# gltA2, Citrate synthase 1 in Mycobacterium tuberculosis [P9WPD5]

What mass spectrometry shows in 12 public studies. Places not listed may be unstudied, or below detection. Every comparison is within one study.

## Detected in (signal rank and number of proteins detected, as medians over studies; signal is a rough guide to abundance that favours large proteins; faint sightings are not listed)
  cultured cells  no. 58 of 2000 (11 studies, middle half 36 to 140)

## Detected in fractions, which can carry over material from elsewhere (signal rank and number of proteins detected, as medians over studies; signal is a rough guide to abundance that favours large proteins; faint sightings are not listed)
  cultured cells, culture medium  no. 100 of 760 (2 studies, 63 to 140)

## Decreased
  acid stress pH 4.5 vs pH 6.5 — culture filtrate of Mycobacterium tuberculosis clinical isolate S169 cultures — 13x (n=3)